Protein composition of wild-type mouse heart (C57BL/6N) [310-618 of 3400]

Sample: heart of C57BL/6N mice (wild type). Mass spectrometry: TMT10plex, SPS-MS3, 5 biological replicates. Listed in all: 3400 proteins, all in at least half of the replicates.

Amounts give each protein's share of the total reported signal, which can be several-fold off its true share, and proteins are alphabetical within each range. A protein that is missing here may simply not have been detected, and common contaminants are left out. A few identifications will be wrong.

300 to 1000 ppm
• Acot13
• Acss1
• Actn1
• Adh5
• Afg3l2
• Akr1b1
• Ank1
• Ank2
• Anxa1
• Anxa5
• Apoe
• Apool
• Arhgdia
• Atp1a1
• Atp5f1d
• Auh
• Bag3
• Bdh1
• Bgn
• Ca2
• Cacna2d1
• Calm3/Calm2/Calm1
• Calr
• Capzb
• Cat
• Cavin2
• Ccdc141
• Cct2
• Cct3
• Cct5
• Cct6a
• Cct7
• Cisd1
• Coq3
• Coq6
• Cox4i1
• Cox7a2
• Cox7c
• Crip2
• Ctnna3
• Ctsd
• Cyc1
• Dctn1
• Dhrs4
• Dnaja3
• Dnm1l
• Dpysl2
• Dst
• Eci2
• Ehd2
• Ehd4
• Eif5a/Eif5a2
• Ezr
• Fam136a
• Fbn1
• Fgg
• Fkbp3
• Fth1
• Gc
• Gfm1
• Glrx3
• Gsta4
• Gstk1
• Gstm2
• Gsto1
• H2ac20/Hist2h2aa1
• Hibch
• Hint1
• Hnrnpd
• Hpx
• Hsd17b10
• Hsp90aa1
• Ighg1
• Itih4
• Jup
• Ktn1
• Lama4
• Letm1
• Lmnb2
• Lmo7
• Lum
• Macf1
• Mapt
• Mlip
• Mug1
• Myh14
• Myl4
• Myl6
• Myo18a
• Mypn
• Nampt
• Ndufaf4
• Ndufv3
• Nherf2
• Nid1
• Nipsnap2
• Nppa
• Ogdhl
• Pabpc4
• Pc
• Pdcd6ip
• Pdlim5
• Pkp2
• Plin3
• Ppib
• Ppif
• Prdx3
• Prdx6
• Prkar1a
• Psmd11
• Psme1
• Ptpn11
• Reep5
• Rpl13
• Rpl15
• Rpl21
• Rpl28
• Rpl32
• Rpl3l
• Rpl4
• Rplp2
• Rps27a
• Rps3
• Rps6
• Sec31b
• Serbp1
• Serpinc1
• Sfpq
• Slc25a12
• Slirp
• Slmap
• Smyd1
• Snrpd3
• Spr
• St13
• Svil
• Synpo2l
• Tacc2
• Tagln
• Tagln2
• Tcap
• Tcp1
• Tgm2
• Timm44
• Tmod3
• Tmsb4x
• Tpm4
• Tpt1
• Tuba4a
• Ube2l3
• Utrn
• Xirp1
• Xirp2

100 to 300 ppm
• Aco1
• Acot2
• Adprhl1
• Adss1
• Agl
• Aimp1
• Ak4
• Aldh5a1
• Arpc4
• Asrgl1
• Atox1
• Atp1b1
• Atp5mg
• Bckdha
• Blvrb
• Ca1
• Cald1
• Calu
• Camk2d
• Cast
• Cct4
• Cct8
• Cdh13
• Cfb
• Chchd6
• Cisd3
• Cltb
• Clu
• Cluh
• Cobll1
• Col1a1
• Cox6b1
• Cp
• Cpt1b
• Cttn
• Dctn2
• Dglucy
• Dnaja4
• Dnajb4
• Dpysl3
• Dstn
• Dync1li1
• Eea1
• Eef1d
• Ehbp1l1
• Eif3a
• Eif3j1/Eif3j2
• Ephx2
• Fabp5
• Fech
• Fermt2
• Fkbp4
• Fxr1
• Fyco1
• Gart
• Glo1
• Glod4
• Golga4
• Grpel1
• Gys1
• H1-2
• H2ac12/Hist1h2an/H2ac4/…
• Hint2
• Hmgcl
• Hnrnpk
• Hnrnpl
• Hnrnpu
• Hrg
• Hsd17b4
• Iars2
• Ilk
• Jph2
• Lgals1
• Limch1
• Lmod2
• Mccc2
• Mcee
• Mecp2
• Micos13
• Mpc1
• Msrb2
• Myh10
• Myh4
• Ndufa2
• Ndufab1
• Ndufb7
• Ndufs7
• Nedd8
• Nfs1
• Nit2
• Nono
• Npepps
• Nsfl1c
• Nucks1
• Oat
• Pa2g4
• Palld
• Palmd
• Pdlim1
• Pfkp
• Phpt1
• Ppa2
• Ppid
• Ppp1r12a
• Ppp1r3a
• Ppp2r1a
• Psma1
• Psmc3
• Qdpr
• Rdx
• Rhoa
• Rmdn1
• Rpl11
• Rpl13a
• Rpl17
• Rpl26
• Rpl30
• Rpl35
• Rpl6
• Rpl7
• Rpl7a
• Rpl8
• Rps11
• Rps12
• Rps13
• Rps14
• Rps16
• Rps17
• Rps19
• Rps2
• RTRAF
• S100a1
• S100a13
• Selenbp2
• Septin9
• Serpina1d
• Serpinb6
• Sirt5
• Slc25a13
• Slk
• Snta1
• Ssb
• Syncrip
• Tf
• Tjp1
• Tpm2
• Tpr
• Trap1
• Txn
• Txndc17
• Ugp2
• Usp5
• Vapa
• Vdac2
• Wdr1
• Yars1